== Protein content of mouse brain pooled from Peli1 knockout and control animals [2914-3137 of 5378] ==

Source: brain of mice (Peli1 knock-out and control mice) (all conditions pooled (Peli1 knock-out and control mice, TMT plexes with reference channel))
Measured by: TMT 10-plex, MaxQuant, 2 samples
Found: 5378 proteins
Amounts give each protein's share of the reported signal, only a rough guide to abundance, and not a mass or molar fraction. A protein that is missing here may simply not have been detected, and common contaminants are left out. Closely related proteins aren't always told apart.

{"symbol": "Lsm4", "abundance (ppm)": 13}
{"symbol": "Cd34", "abundance (ppm)": 13}
{"symbol": "Rcc2", "abundance (ppm)": 13}
{"symbol": "Washc2", "abundance (ppm)": 13}
{"symbol": "Numa1", "abundance (ppm)": 13}
{"symbol": "Birc6", "abundance (ppm)": 13}
{"symbol": "Ttr", "abundance (ppm)": 13}
{"symbol": "Pabpn1", "abundance (ppm)": 13}
{"symbol": "Scn4b", "abundance (ppm)": 13}
{"symbol": "Gorasp2", "abundance (ppm)": 13}
{"symbol": "Slc43a2", "abundance (ppm)": 13}
{"symbol": "Tm9sf3", "abundance (ppm)": 13}
{"symbol": "Lgmn", "abundance (ppm)": 13}
{"symbol": "Msrb2", "abundance (ppm)": 13}
{"symbol": "Tiam2", "abundance (ppm)": 13}
{"symbol": "Ubr3", "abundance (ppm)": 13}
{"symbol": "Dhdh", "abundance (ppm)": 13}
{"symbol": "Acacb", "abundance (ppm)": 13}
{"symbol": "Trappc10", "abundance (ppm)": 13}
{"symbol": "Spart", "abundance (ppm)": 13}
{"symbol": "Supt16h", "abundance (ppm)": 13}
{"symbol": "Mpv17l", "abundance (ppm)": 13}
{"symbol": "Gfus", "abundance (ppm)": 13}
{"symbol": "Egfr", "abundance (ppm)": 13}
{"symbol": "Gc", "abundance (ppm)": 13}
{"symbol": "Grik3", "abundance (ppm)": 13}
{"symbol": "Araf", "abundance (ppm)": 13}
{"symbol": "Sncg", "abundance (ppm)": 13}
{"symbol": "Tomm22", "abundance (ppm)": 13}
{"symbol": "Ciapin1", "abundance (ppm)": 13}
{"symbol": "Plcb3", "abundance (ppm)": 13}
{"symbol": "Nrbp1", "abundance (ppm)": 13}
{"symbol": "Trappc12", "abundance (ppm)": 13}
{"symbol": "Gbe1", "abundance (ppm)": 13}
{"symbol": "Epb41", "abundance (ppm)": 13}
{"symbol": "Tbc1d15", "abundance (ppm)": 13}
{"symbol": "Aldh3b1", "abundance (ppm)": 13}
{"symbol": "Atxn2", "abundance (ppm)": 13}
{"symbol": "Mast1", "abundance (ppm)": 13}
{"symbol": "Ppm1g", "abundance (ppm)": 13}
{"symbol": "Pak5", "abundance (ppm)": 13}
{"symbol": "Chm", "abundance (ppm)": 13}
{"symbol": "Chmp5", "abundance (ppm)": 13}
{"symbol": "Elfn2", "abundance (ppm)": 13}
{"symbol": "Stx16", "abundance (ppm)": 13}
{"symbol": "Clptm1", "abundance (ppm)": 13}
{"symbol": "Mrps6", "abundance (ppm)": 13}
{"symbol": "Dnajb5", "abundance (ppm)": 13}
{"symbol": "Hddc2", "abundance (ppm)": 13}
{"symbol": "Gng5", "abundance (ppm)": 13}
{"symbol": "Ttyh3", "abundance (ppm)": 13}
{"symbol": "Cdk17", "abundance (ppm)": 13}
{"symbol": "Get4", "abundance (ppm)": 13}
{"symbol": "Msra", "abundance (ppm)": 13}
{"symbol": "Akt2", "abundance (ppm)": 13}
{"symbol": "Edc4", "abundance (ppm)": 13}
{"symbol": "RO60", "abundance (ppm)": 13}
{"symbol": "Chmp1b2/Chmp1b1", "abundance (ppm)": 13}
{"symbol": "Ptn", "abundance (ppm)": 13}
{"symbol": "Atp2c1", "abundance (ppm)": 13}
{"symbol": "Jakmip3", "abundance (ppm)": 13}
{"symbol": "Ddx46", "abundance (ppm)": 13}
{"symbol": "Iglon5", "abundance (ppm)": 13}
{"symbol": "Elmod1", "abundance (ppm)": 13}
{"symbol": "Trim25", "abundance (ppm)": 13}
{"symbol": "Sestd1", "abundance (ppm)": 12}
{"symbol": "Gmpr2", "abundance (ppm)": 12}
{"symbol": "Sema4d", "abundance (ppm)": 12}
{"symbol": "Reep1", "abundance (ppm)": 12}
{"symbol": "Gga1", "abundance (ppm)": 12}
{"symbol": "Eif2b2", "abundance (ppm)": 12}
{"symbol": "Sema4a", "abundance (ppm)": 12}
{"symbol": "Hectd3", "abundance (ppm)": 12}
{"symbol": "Zzef1", "abundance (ppm)": 12}
{"symbol": "Gpcpd1", "abundance (ppm)": 12}
{"symbol": "Olfm2", "abundance (ppm)": 12}
{"symbol": "Slc22a23", "abundance (ppm)": 12}
{"symbol": "Nck1", "abundance (ppm)": 12}
{"symbol": "Nup155", "abundance (ppm)": 12}
{"symbol": "Elp2", "abundance (ppm)": 12}
{"symbol": "Kcnip4", "abundance (ppm)": 12}
{"symbol": "Lrrc40", "abundance (ppm)": 12}
{"symbol": "Sos1", "abundance (ppm)": 12}
{"symbol": "Cpeb3/Cpeb2", "abundance (ppm)": 12}
{"symbol": "Nudt9", "abundance (ppm)": 12}
{"symbol": "Tpmt", "abundance (ppm)": 12}
{"symbol": "Slc39a12", "abundance (ppm)": 12}
{"symbol": "Ctnnbl1", "abundance (ppm)": 12}
{"symbol": "Lpcat4", "abundance (ppm)": 12}
{"symbol": "Chmp6", "abundance (ppm)": 12}
{"symbol": "Timm8a1", "abundance (ppm)": 12}
{"symbol": "Lmtk3", "abundance (ppm)": 12}
{"symbol": "Glrx5", "abundance (ppm)": 12}
{"symbol": "Trappc14", "abundance (ppm)": 12}
{"symbol": "Fam177a1", "abundance (ppm)": 12}
{"symbol": "Lzts3", "abundance (ppm)": 12}
{"symbol": "Lsm2", "abundance (ppm)": 12}
{"symbol": "Ralbp1", "abundance (ppm)": 12}
{"symbol": "Rab9b", "abundance (ppm)": 12}
{"symbol": "Dap3", "abundance (ppm)": 12}
{"symbol": "Fam120c", "abundance (ppm)": 12}
{"symbol": "Stim2", "abundance (ppm)": 12}
{"symbol": "Pcp4l1", "abundance (ppm)": 12}
{"symbol": "Tamm41", "abundance (ppm)": 12}
{"symbol": "Bcl2l1", "abundance (ppm)": 12}
{"symbol": "Stt3b", "abundance (ppm)": 12}
{"symbol": "Fam171b", "abundance (ppm)": 12}
{"symbol": "Nup93", "abundance (ppm)": 12}
{"symbol": "Ccdc22", "abundance (ppm)": 12}
{"symbol": "Commd3", "abundance (ppm)": 12}
{"symbol": "Appl2", "abundance (ppm)": 12}
{"symbol": "Tubgcp2", "abundance (ppm)": 12}
{"symbol": "Adam10", "abundance (ppm)": 12}
{"symbol": "Gprc5b", "abundance (ppm)": 12}
{"symbol": "Itch", "abundance (ppm)": 12}
{"symbol": "Abcf2", "abundance (ppm)": 12}
{"symbol": "Eif6", "abundance (ppm)": 12}
{"symbol": "Tusc3", "abundance (ppm)": 12}
{"symbol": "Asphd2", "abundance (ppm)": 12}
{"symbol": "Fkbp5", "abundance (ppm)": 12}
{"symbol": "Dpp9", "abundance (ppm)": 12}
{"symbol": "Ttpal", "abundance (ppm)": 12}
{"symbol": "Ehbp1", "abundance (ppm)": 12}
{"symbol": "Yars2", "abundance (ppm)": 12}
{"symbol": "Gyg1", "abundance (ppm)": 12}
{"symbol": "S100a6", "abundance (ppm)": 12}
{"symbol": "Tcp11l1", "abundance (ppm)": 12}
{"symbol": "Kgd4", "abundance (ppm)": 12}
{"symbol": "Yjefn3", "abundance (ppm)": 12}
{"symbol": "Srp14", "abundance (ppm)": 12}
{"symbol": "Ptdss2", "abundance (ppm)": 12}
{"symbol": "Ufsp2", "abundance (ppm)": 12}
{"symbol": "Fhl2", "abundance (ppm)": 12}
{"symbol": "Dennd1a", "abundance (ppm)": 12}
{"symbol": "Banf1", "abundance (ppm)": 12}
{"symbol": "Kdsr", "abundance (ppm)": 12}
{"symbol": "Rbx1", "abundance (ppm)": 12}
{"symbol": "Bpnt2", "abundance (ppm)": 12}
{"symbol": "Kyat3", "abundance (ppm)": 12}
{"symbol": "Ufm1", "abundance (ppm)": 12}
{"symbol": "Cygb", "abundance (ppm)": 12}
{"symbol": "Abcf3", "abundance (ppm)": 12}
{"symbol": "Snap29", "abundance (ppm)": 12}
{"symbol": "Cfap418", "abundance (ppm)": 12}
{"symbol": "Kpna6", "abundance (ppm)": 12}
{"symbol": "Erg28", "abundance (ppm)": 11}
{"symbol": "Abhd10", "abundance (ppm)": 11}
{"symbol": "Hexa", "abundance (ppm)": 11}
{"symbol": "Gabra2", "abundance (ppm)": 11}
{"symbol": "Mapk8", "abundance (ppm)": 11}
{"symbol": "Syt5", "abundance (ppm)": 11}
{"symbol": "Uck2", "abundance (ppm)": 11}
{"symbol": "Rilpl1", "abundance (ppm)": 11}
{"symbol": "Gbp2", "abundance (ppm)": 11}
{"symbol": "Celf1", "abundance (ppm)": 11}
{"symbol": "Pcdhga4", "abundance (ppm)": 11}
{"symbol": "Cfap36", "abundance (ppm)": 11}
{"symbol": "Cspg4", "abundance (ppm)": 11}
{"symbol": "Tbck", "abundance (ppm)": 11}
{"symbol": "Dcxr", "abundance (ppm)": 11}
{"symbol": "Pde6d", "abundance (ppm)": 11}
{"symbol": "Mrpl15", "abundance (ppm)": 11}
{"symbol": "Rftn2", "abundance (ppm)": 11}
{"symbol": "Spta1", "abundance (ppm)": 11}
{"symbol": "Ccdc88a", "abundance (ppm)": 11}
{"symbol": "Dctn6", "abundance (ppm)": 11}
{"symbol": "Uros", "abundance (ppm)": 11}
{"symbol": "Gatm", "abundance (ppm)": 11}
{"symbol": "Amer2", "abundance (ppm)": 11}
{"symbol": "Fxr2", "abundance (ppm)": 11}
{"symbol": "GOLGA7B", "abundance (ppm)": 11}
{"symbol": "Lrrtm1", "abundance (ppm)": 11}
{"symbol": "Maged1", "abundance (ppm)": 11}
{"symbol": "Rb1cc1", "abundance (ppm)": 11}
{"symbol": "Fam136a", "abundance (ppm)": 11}
{"symbol": "Nmt2", "abundance (ppm)": 11}
{"symbol": "Rpl32", "abundance (ppm)": 11}
{"symbol": "Mrrf", "abundance (ppm)": 11}
{"symbol": "Necab3", "abundance (ppm)": 11}
{"symbol": "Rlbp1", "abundance (ppm)": 11}
{"symbol": "Sec61a2", "abundance (ppm)": 11}
{"symbol": "Dock7", "abundance (ppm)": 11}
{"symbol": "Opalin", "abundance (ppm)": 11}
{"symbol": "Nasp", "abundance (ppm)": 11}
{"symbol": "Cryzl1", "abundance (ppm)": 11}
{"symbol": "Cacng2", "abundance (ppm)": 11}
{"symbol": "Wdr11", "abundance (ppm)": 11}
{"symbol": "Dhx29", "abundance (ppm)": 11}
{"symbol": "Hdac11", "abundance (ppm)": 11}
{"symbol": "Vps36", "abundance (ppm)": 11}
{"symbol": "Mcee", "abundance (ppm)": 11}
{"symbol": "Mybbp1a", "abundance (ppm)": 11}
{"symbol": "Lamp5", "abundance (ppm)": 11}
{"symbol": "Flnb", "abundance (ppm)": 11}
{"symbol": "Metap1", "abundance (ppm)": 11}
{"symbol": "Adprs", "abundance (ppm)": 11}
{"symbol": "Iqgap2", "abundance (ppm)": 11}
{"symbol": "Stk11", "abundance (ppm)": 11}
{"symbol": "Mlycd", "abundance (ppm)": 11}
{"symbol": "Ssrp1", "abundance (ppm)": 11}
{"symbol": "Dgkq", "abundance (ppm)": 11}
{"symbol": "Ahi1", "abundance (ppm)": 11}
{"symbol": "Slc18a2", "abundance (ppm)": 11}
{"symbol": "Supv3l1", "abundance (ppm)": 11}
{"symbol": "Gmppb", "abundance (ppm)": 11}
{"symbol": "Coq3", "abundance (ppm)": 11}
{"symbol": "Slc4a3", "abundance (ppm)": 11}
{"symbol": "Erlin1", "abundance (ppm)": 11}
{"symbol": "Fmnl1", "abundance (ppm)": 11}
{"symbol": "Cbarp", "abundance (ppm)": 11}
{"symbol": "Usp4", "abundance (ppm)": 11}
{"symbol": "Ube4a", "abundance (ppm)": 11}
{"symbol": "Spire1", "abundance (ppm)": 11}
{"symbol": "Apbb1", "abundance (ppm)": 11}
{"symbol": "Ube4b", "abundance (ppm)": 11}
{"symbol": "Rtn4rl2", "abundance (ppm)": 11}
{"symbol": "Tpbg", "abundance (ppm)": 11}
{"symbol": "Brox", "abundance (ppm)": 11}
{"symbol": "Mios", "abundance (ppm)": 11}
{"symbol": "Clic1", "abundance (ppm)": 11}
{"symbol": "Ttc39c", "abundance (ppm)": 11}
{"symbol": "Usp10", "abundance (ppm)": 11}
{"symbol": "Arpc1b", "abundance (ppm)": 11}
{"symbol": "Agpat5", "abundance (ppm)": 11}